A disintegrin and metallopeptidase domain 3-like (LOC100049687) in Sus scrofa

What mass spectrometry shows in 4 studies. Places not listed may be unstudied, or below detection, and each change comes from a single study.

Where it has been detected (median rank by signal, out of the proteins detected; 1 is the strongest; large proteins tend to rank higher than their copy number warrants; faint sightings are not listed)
- sperm: #350 of 1500 (2 studies, 310 to 390)
- sperm: #370 of 1700 (1 study)

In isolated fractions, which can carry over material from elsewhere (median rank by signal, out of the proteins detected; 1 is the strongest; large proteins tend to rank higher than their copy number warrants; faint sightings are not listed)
- seminal plasma, extracellular vesicles: #200 of 1200 (1 study)